## Proteins in motile vesicles (MoVes) shed by migrating mouse 4T1 breast cancer cells (rows 1–245 of 4657)

Motile vesicles (MoVes) are large extracellular vesicles, 2–5 µm across, left behind when the trailing edge of a cancer cell retracts during mesenchymal migration. They have been reported to carry genomic DNA and whole organelles such as mitochondria. These MoVes were collected from mouse 4T1 mammary carcinoma cells.

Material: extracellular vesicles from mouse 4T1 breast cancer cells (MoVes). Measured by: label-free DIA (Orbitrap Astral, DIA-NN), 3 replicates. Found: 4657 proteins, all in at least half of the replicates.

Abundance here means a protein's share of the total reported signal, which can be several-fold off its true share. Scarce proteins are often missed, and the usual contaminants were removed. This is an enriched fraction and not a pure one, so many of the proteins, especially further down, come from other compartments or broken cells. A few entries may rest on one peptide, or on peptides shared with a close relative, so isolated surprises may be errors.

| gene | protein | abundance (%) |
| --- | --- | --- |
| Hspa5 | Endoplasmic reticulum chaperone BiP | 4.8 |
| Itga3 | Integrin alpha-3 | 3.2 |
| Slc25a3 | Solute carrier family 25 member 3 | 2.2 |
| Itgb1 | Integrin beta-1 | 2.1 |
| Mdh2 | Malate dehydrogenase, mitochondrial | 1.9 |
| Calr | Calreticulin | 1.6 |
| Got2 | Aspartate aminotransferase, mitochondrial | 1.4 |
| Pdia3 | Protein disulfide-isomerase A3 | 1.4 |
| Cs | Citrate synthase, mitochondrial | 1.3 |
| Bsg | Basigin | 1.2 |
| Slc25a5 | ADP/ATP translocase 2 | 1.1 |
| Hsp90b1 | Endoplasmin | 0.89 |
| Gpa33 | Cell surface A33 antigen | 0.88 |
| Ppib | Peptidyl-prolyl cis-trans isomerase B | 0.83 |
| Hspe1 | 10 kDa heat shock protein, mitochondrial | 0.82 |
| Msn | Moesin | 0.81 |
| Slc3a2 | Amino acid transporter heavy chain SLC3A2 | 0.81 |
| Vdac1 | Non-selective voltage-gated ion channel VDAC1 | 0.79 |
| Lamp1 | Lysosome-associated membrane glycoprotein 1 | 0.78 |
| Actb | Actin, cytoplasmic 1 | 0.68 |
| Vdac2 | Non-selective voltage-gated ion channel VDAC2 | 0.67 |
| Pdia6 | Protein disulfide-isomerase A6 | 0.67 |
| P4hb | Protein disulfide-isomerase | 0.66 |
| Cxadr | Coxsackievirus and adenovirus receptor homolog | 0.6 |
| Slc25a4 | ADP/ATP translocase 1 | 0.59 |
| Dld | Dihydrolipoyl dehydrogenase, mitochondrial | 0.59 |
| Vdac3 | Non-selective voltage-gated ion channel VDAC3 | 0.58 |
| Hspa9 | Stress-70 protein, mitochondrial | 0.56 |
| Cox4i1 | Cytochrome c oxidase subunit 4 isoform 1, mitochondrial | 0.48 |
| Hspa8 | Heat shock cognate 71 kDa protein | 0.47 |
| Smpdl3b | Acid sphingomyelinase-like phosphodiesterase 3b | 0.43 |
| Atp1b3 | Sodium/potassium-transporting ATPase subunit beta-3 | 0.42 |
| Dlst | Dihydrolipoyllysine-residue succinyltransferase component of 2-oxoglutarate dehydrogenase complex, mitochondrial | 0.42 |
| Gnas | Guanine nucleotide-binding protein G(s) subunit alpha isoforms XLas | 0.41 |
| Atp5mf | ATP synthase F(0) complex subunit f, mitochondrial | 0.4 |
| Npc2 | NPC intracellular cholesterol transporter 2 | 0.4 |
| Aldh2 | Aldehyde dehydrogenase, mitochondrial | 0.39 |
| Slc16a1 | Monocarboxylate transporter 1 | 0.37 |
| Canx | Calnexin | 0.36 |
| Ssr1 | Translocon-associated protein subunit alpha | 0.35 |
| Cd63 | CD63 antigen | 0.34 |
| Rps27a | Ubiquitin-ribosomal protein eS31 fusion protein | 0.33 |
| Atp1a1 | Sodium/potassium-transporting ATPase subunit alpha-1 | 0.32 |
| Ncstn | Nicastrin | 0.32 |
| Krt18 | Keratin, type I cytoskeletal 18 | 0.31 |
| Myadm | Myeloid-associated differentiation marker | 0.31 |
| Hspd1 | 60 kDa heat shock protein, mitochondrial | 0.3 |
| Gpd2 | Glycerol-3-phosphate dehydrogenase, mitochondrial | 0.3 |
| Tpm1 | Tropomyosin alpha-1 chain | 0.3 |
| P10404 | MLV-related proviral Env polyprotein | 0.29 |
| Cyb5b | Cytochrome b5 type B | 0.29 |
| Mfge8 | Lactadherin | 0.28 |
| Prdx3 | Thioredoxin-dependent peroxide reductase, mitochondrial | 0.28 |
| Anxa5 | Annexin A5 | 0.27 |
| Ddost | Dolichyl-diphosphooligosaccharide--protein glycosyltransferase 48 kDa subunit | 0.27 |
| H4c1 | Histone H4 | 0.26 |
| Aco2 | Aconitate hydratase, mitochondrial | 0.26 |
| Gsr | Glutathione reductase, mitochondrial | 0.25 |
| Nme2 | Nucleoside diphosphate kinase B | 0.25 |
| Usp19 | Ubiquitin carboxyl-terminal hydrolase 19 | 0.25 |
| C1qbp | Complement component 1 Q subcomponent-binding protein, mitochondrial | 0.25 |
| Cd47 | Leukocyte surface antigen CD47 | 0.25 |
| Sod2 | Superoxide dismutase [Mn], mitochondrial | 0.24 |
| Mtco2 | Cytochrome c oxidase subunit 2 | 0.24 |
| Cox6c | Cytochrome c oxidase subunit 6C | 0.24 |
| Fth1 | Ferritin heavy chain | 0.24 |
| Gnb2 | Guanine nucleotide-binding protein G(I)/G(S)/G(T) subunit beta-2 | 0.23 |
| Pfn1 | Profilin-1 | 0.23 |
| Ganab | Neutral alpha-glucosidase AB | 0.23 |
| Cox5b | Cytochrome c oxidase subunit 5B, mitochondrial | 0.23 |
| Slc1a5 | Neutral amino acid transporter B(0) | 0.23 |
| Erp29 | Endoplasmic reticulum resident protein 29 | 0.23 |
| Rpn1 | Dolichyl-diphosphooligosaccharide--protein glycosyltransferase subunit 1 | 0.23 |
| Ywhaz | 14-3-3 protein zeta/delta | 0.23 |
| Arhgdia | Rho GDP-dissociation inhibitor 1 | 0.22 |
| Uqcrc1 | Cytochrome b-c1 complex subunit 1, mitochondrial | 0.22 |
| F11r | Junctional adhesion molecule A | 0.22 |
| Nptn | Neuroplastin | 0.22 |
| Atp1b1 | Sodium/potassium-transporting ATPase subunit beta-1 | 0.22 |
| Pdia4 | Protein disulfide-isomerase A4 | 0.22 |
| Slc25a24 | Mitochondrial adenyl nucleotide antiporter SLC25A24 | 0.22 |
| Serpinh1 | Serpin H1 | 0.21 |
| Glud1 | Glutamate dehydrogenase 1, mitochondrial | 0.21 |
| Hadh | Hydroxyacyl-coenzyme A dehydrogenase, mitochondrial | 0.2 |
| Calm1 | Calmodulin-1 | 0.2 |
| Plxnb2 | Plexin-B2 | 0.2 |
| Fkbp2 | Peptidyl-prolyl cis-trans isomerase FKBP2 | 0.2 |
| Ppia | Peptidyl-prolyl cis-trans isomerase A | 0.19 |
| Wdr1 | WD repeat-containing protein 1 | 0.19 |
| Basp1 | Brain acid soluble protein 1 | 0.18 |
| Maoa | Amine oxidase [flavin-containing] A | 0.18 |
| Actn1 | Alpha-actinin-1 | 0.18 |
| Atp5pb | ATP synthase peripheral stalk subunit b, mitochondrial | 0.18 |
| Ssbp1 | Single-stranded DNA-binding protein, mitochondrial | 0.17 |
| Shmt2 | Serine hydroxymethyltransferase, mitochondrial | 0.17 |
| Txndc5 | Thioredoxin domain-containing protein 5 | 0.17 |
| Phb2 | Prohibitin-2 | 0.17 |
| Lman2 | Vesicular integral-membrane protein VIP36 | 0.17 |
| Epcam | Epithelial cell adhesion molecule | 0.17 |
| Plet1 | Placenta-expressed transcript 1 protein | 0.17 |
| Lnpep | Leucyl-cystinyl aminopeptidase | 0.17 |
| Tagln2 | Transgelin-2 | 0.17 |
| Manf | Mesencephalic astrocyte-derived neurotrophic factor | 0.16 |
| Hsp90ab1 | Heat shock protein HSP 90-beta | 0.16 |
| Plscr3 | Phospholipid scramblase 3 | 0.16 |
| Cycs | Cytochrome c, somatic | 0.16 |
| Glg1 | Golgi apparatus protein 1 | 0.16 |
| Gcsh | Glycine cleavage system H protein, mitochondrial | 0.16 |
| Itga2 | Integrin alpha-2 | 0.16 |
| Lcp1 | Plastin-2 | 0.16 |
| Atp6v0d1 | V-type proton ATPase subunit d 1 | 0.16 |
| Lgals1 | Galectin-1 | 0.15 |
| Ftl1 | Ferritin light chain 1 | 0.15 |
| Slco2a1 | Solute carrier organic anion transporter family member 2A1 | 0.15 |
| Itgb4 | Integrin beta-4 | 0.15 |
| Prkcsh | Glucosidase 2 subunit beta | 0.15 |
| Trap1 | Heat shock protein 75 kDa, mitochondrial | 0.15 |
| Oat | Ornithine aminotransferase, mitochondrial | 0.15 |
| Psap | Prosaposin | 0.15 |
| Uqcrc2 | Cytochrome b-c1 complex subunit 2, mitochondrial | 0.15 |
| Tomm40 | Mitochondrial import receptor subunit TOM40 homolog | 0.15 |
| Nt5e | 5'-nucleotidase | 0.15 |
| Grpel1 | GrpE protein homolog 1, mitochondrial | 0.14 |
| Tfrc | Transferrin receptor protein 1 | 0.14 |
| Lamp2 | Lysosome-associated membrane glycoprotein 2 | 0.14 |
| Anxa3 | Annexin A3 | 0.14 |
| Atp5po | ATP synthase peripheral stalk subunit OSCP, mitochondrial | 0.14 |
| Ldha | L-lactate dehydrogenase A chain | 0.14 |
| Lamb1 | Laminin subunit beta-1 | 0.14 |
| Ivd | Isovaleryl-CoA dehydrogenase, mitochondrial | 0.14 |
| Flnb | Filamin-B | 0.14 |
| Tmed9 | Transmembrane emp24 domain-containing protein 9 | 0.14 |
| Gm2a | Ganglioside GM2 activator | 0.14 |
| Scarb1 | Scavenger receptor class B member 1 | 0.14 |
| Ghitm | Growth hormone-inducible transmembrane protein | 0.14 |
| Gusb | Beta-glucuronidase | 0.14 |
| Phb1 | Prohibitin 1 | 0.14 |
| Slc6a6 | Sodium- and chloride-dependent taurine transporter | 0.14 |
| Prdx4 | Peroxiredoxin-4 | 0.13 |
| Tmprss11e | Transmembrane protease serine 11E | 0.13 |
| Aldoa | Fructose-bisphosphate aldolase A | 0.13 |
| Cldn3 | Claudin-3 | 0.13 |
| Cpd | Carboxypeptidase D | 0.13 |
| Mtch2 | Mitochondrial carrier homolog 2 | 0.13 |
| Actn4 | Alpha-actinin-4 | 0.13 |
| H2-K1 | H-2 class I histocompatibility antigen, K-D alpha chain | 0.13 |
| Mlec | Malectin | 0.12 |
| Tacstd2 | Tumor-associated calcium signal transducer 2 | 0.12 |
| Ndufs1 | NADH-ubiquinone oxidoreductase 75 kDa subunit, mitochondrial | 0.12 |
| Uqcrfs1 | Cytochrome b-c1 complex subunit Rieske, mitochondrial | 0.12 |
| Atp5f1b | ATP synthase F(1) complex catalytic subunit beta, mitochondrial | 0.12 |
| Rap1b | Ras-related protein Rap-1b | 0.12 |
| Atp5f1a | ATP synthase F(1) complex subunit alpha, mitochondrial | 0.12 |
| Tmem109 | Voltage-gated monoatomic cation channel TMEM109 | 0.12 |
| Ctsd | Cathepsin D | 0.12 |
| Slc44a2 | Choline transporter-like protein 2 | 0.12 |
| H2-D1 | H-2 class I histocompatibility antigen, D-D alpha chain | 0.12 |
| Cdcp1 | CUB domain-containing protein 1 | 0.12 |
| Erlin2 | Erlin-2 | 0.11 |
| Tmed5 | Transmembrane emp24 domain-containing protein 5 | 0.11 |
| Glb1 | Beta-galactosidase | 0.11 |
| Gnb1 | Guanine nucleotide-binding protein G(I)/G(S)/G(T) subunit beta-1 | 0.11 |
| Flna | Filamin-A | 0.11 |
| Ptgs2 | Prostaglandin G/H synthase 2 | 0.11 |
| Txnrd2 | Thioredoxin reductase 2, mitochondrial | 0.11 |
| Ptgfrn | Prostaglandin F2 receptor negative regulator | 0.11 |
| Stom | Stomatin | 0.11 |
| Nsdhl | Sterol-4-alpha-carboxylate 3-dehydrogenase, decarboxylating | 0.11 |
| Samm50 | Sorting and assembly machinery component 50 homolog | 0.11 |
| Itgav | Integrin alpha-V | 0.11 |
| Uggt1 | UDP-glucose:glycoprotein glucosyltransferase 1 | 0.1 |
| Anxa2 | Annexin A2 | 0.1 |
| Fam3c | Protein FAM3C | 0.1 |
| Fh | Fumarate hydratase, mitochondrial | 0.1 |
| Asah1 | Acid ceramidase | 0.1 |
| Naxe | NAD(P)H-hydrate epimerase | 0.1 |
| Lrpprc | Leucine-rich PPR motif-containing protein, mitochondrial | 0.1 |
| Cd151 | CD151 antigen | 0.1 |
| Crebrf | CREB3 regulatory factor | 0.1 |
| Mydgf | Myeloid-derived growth factor | 0.1 |
| Cfl1 | Cofilin-1 | 0.1 |
| Myof | Myoferlin | 0.099 |
| Ywhae | 14-3-3 protein epsilon | 0.099 |
| Glmp | Glycosylated lysosomal membrane protein | 0.099 |
| Procr | Endothelial protein C receptor | 0.098 |
| Krt8 | Keratin, type II cytoskeletal 8 | 0.098 |
| Fscn1 | Fascin | 0.098 |
| Stt3a | Dolichyl-diphosphooligosaccharide--protein glycosyltransferase subunit STT3A | 0.097 |
| Acadl | Long-chain specific acyl-CoA dehydrogenase, mitochondrial | 0.097 |
| Endod1 | Endonuclease domain-containing 1 protein | 0.096 |
| Itga6 | Integrin alpha-6 | 0.096 |
| Tmed10 | Transmembrane emp24 domain-containing protein 10 | 0.095 |
| Atp5pd | ATP synthase peripheral stalk subunit d, mitochondrial | 0.095 |
| Rpn2 | Dolichyl-diphosphooligosaccharide--protein glycosyltransferase subunit 2 | 0.094 |
| Mrpl12 | Large ribosomal subunit protein bL12m | 0.094 |
| Igf2r | Cation-independent mannose-6-phosphate receptor | 0.094 |
| Sfxn1 | Sideroflexin-1 | 0.094 |
| Nnt | NAD(P) transhydrogenase, mitochondrial | 0.093 |
| Prdx1 | Peroxiredoxin-1 | 0.09 |
| Hyou1 | Hypoxia up-regulated protein 1 | 0.09 |
| Eci1 | Enoyl-CoA delta isomerase 1, mitochondrial | 0.09 |
| Ndufs3 | NADH dehydrogenase [ubiquinone] iron-sulfur protein 3, mitochondrial | 0.089 |
| Uqcrb | Cytochrome b-c1 complex subunit 7 | 0.088 |
| Cox7c | Cytochrome c oxidase subunit 7C, mitochondrial | 0.088 |
| Nln | Neurolysin, mitochondrial | 0.088 |
| Slc7a6 | Y+L amino acid transporter 2 | 0.086 |
| Plbd2 | Putative phospholipase B-like 2 | 0.085 |
| Fn1 | Fibronectin | 0.085 |
| Ndufb5 | NADH dehydrogenase [ubiquinone] 1 beta subcomplex subunit 5, mitochondrial | 0.085 |
| Calu | Calumenin | 0.084 |
| Ndufv1 | NADH dehydrogenase [ubiquinone] flavoprotein 1, mitochondrial | 0.084 |
| Ero1a | ERO1-like protein alpha | 0.084 |
| Fam162a | Protein FAM162A | 0.083 |
| Tpi1 | Triosephosphate isomerase | 0.083 |
| Tpbg | Trophoblast glycoprotein | 0.083 |
| Fkbp1a | Peptidyl-prolyl cis-trans isomerase FKBP1A | 0.082 |
| Nme1 | Nucleoside diphosphate kinase A | 0.081 |
| Atp5mk | ATP synthase F(0) complex subunit k, mitochondrial | 0.08 |
| Gna11 | Guanine nucleotide-binding protein subunit alpha-11 | 0.08 |
| Alcam | CD166 antigen | 0.08 |
| Slc29a1 | Equilibrative nucleoside transporter 1 | 0.08 |
| Tmem43 | Transmembrane protein 43 | 0.08 |
| Plscr1 | Phospholipid scramblase 1 | 0.079 |
| Cnpy2 | Protein canopy homolog 2 | 0.078 |
| Lman1 | Protein ERGIC-53 | 0.078 |
| Tspan3 | Tetraspanin-3 | 0.078 |
| Ap2s1 | AP-2 complex subunit sigma | 0.077 |
| Eef2 | Elongation factor 2 | 0.076 |
| Grsf1 | G-rich sequence factor 1 | 0.076 |
| Slc7a5 | Large neutral amino acids transporter small subunit 1 | 0.076 |
| Tm9sf2 | Transmembrane 9 superfamily member 2 | 0.076 |
| Tm9sf3 | Transmembrane 9 superfamily member 3 | 0.075 |
| Rab8a | Ras-related protein Rab-8A | 0.075 |
| Vsig10 | V-set and immunoglobulin domain-containing protein 10 | 0.075 |
| Col4a2 | Collagen alpha-2(IV) chain | 0.075 |
| Eno1 | Alpha-enolase | 0.073 |
| Ssr4 | Translocon-associated protein subunit delta | 0.073 |
| Cyc1 | Cytochrome c1, heme protein, mitochondrial | 0.073 |
| Gnai2 | Guanine nucleotide-binding protein G(i) subunit alpha-2 | 0.073 |
| Rac1 | Ras-related C3 botulinum toxin substrate 1 | 0.072 |
| Anxa1 | Annexin A1 | 0.072 |
| Ctnnb1 | Catenin beta-1 | 0.072 |
| Ogdh | 2-oxoglutarate dehydrogenase complex component E1 | 0.072 |
| Acot7 | Cytosolic acyl coenzyme A thioester hydrolase | 0.07 |
| Entpd3 | Ectonucleoside triphosphate diphosphohydrolase 3 | 0.07 |

Endoplasmic reticulum chaperones rank near the top, among them BiP, calreticulin, PDIA3 and endoplasmin. So do mitochondrial matrix enzymes such as malate dehydrogenase 2, aspartate aminotransferase and citrate synthase, alongside VDAC channels and ADP/ATP translocases, which fits vesicles that engulf whole organelles. The MLV-related Env polyprotein comes from endogenous retroviral sequences that many mouse cell lines express.